**Os08g0103500, MAP3K-like protein in Oryza sativa**

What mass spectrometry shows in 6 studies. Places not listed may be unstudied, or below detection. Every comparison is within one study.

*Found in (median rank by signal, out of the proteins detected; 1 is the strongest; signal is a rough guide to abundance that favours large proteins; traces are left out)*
- shoot (Oryza sativa with Rhizoctonia solani) [rank 650 of 4300 (1 study)]
- shoot [rank 860 of 4300 (1 study)]
- leaf [rank 1400 of 7500 (3 studies, 1200 to 3500)]
- seedling [rank 1100 of 4200 (1 study)]

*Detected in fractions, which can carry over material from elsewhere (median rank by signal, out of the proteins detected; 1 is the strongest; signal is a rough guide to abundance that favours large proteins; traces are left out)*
- leaf, plasma membrane [rank 210 of 2000 (1 study)]
- leaf sheath, plasma membrane [rank 240 of 1900 (1 study)]
- etiolated seedling, plasma membrane [rank 250 of 1500 (1 study)]
- shoot, extracellular vesicles [rank 490 of 3900 (1 study)]
- shoot, extracellular vesicles (Oryza sativa with Rhizoctonia solani) [rank 560 of 3300 (1 study)]